Title: SM 39:0

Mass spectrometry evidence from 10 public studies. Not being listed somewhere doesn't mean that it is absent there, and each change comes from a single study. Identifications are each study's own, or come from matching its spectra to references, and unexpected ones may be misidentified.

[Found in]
blood plasma (Homo sapiens) [5 studies]
kidney (Mus musculus) [2 studies]
sciatic nerve (Mus musculus) [2 studies]
blood plasma (Mus musculus) [2 studies]
blood serum (Homo sapiens) [1 study]
retina (Mus musculus) [1 study]
dorsal root ganglion (Mus musculus) [1 study]
supraspinatus muscle (Rattus norvegicus) [1 study]

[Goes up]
high-fat diet vs control diet, at 16 weeks [blood plasma of male C57BL/6 mice]: 2.5× (n=10)
high-fat diet vs control diet, at 24 weeks [blood plasma of male C57BL/6 mice]: 1.8× (n=8)
high-fat diet vs control diet, at 24 weeks [dorsal root ganglia of male C57BL/6 mice]: 2.3× (n=10)

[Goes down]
diet reversal to 10% fat vs continued high-fat diet, both with streptozotocin, at 24 weeks [blood plasma of male C57BL/6 mice]: 2.7× (n=9)
diet reversal to 10% fat vs continued high-fat diet, at 24 weeks [dorsal root ganglia of male C57BL/6 mice]: 2× (n=10)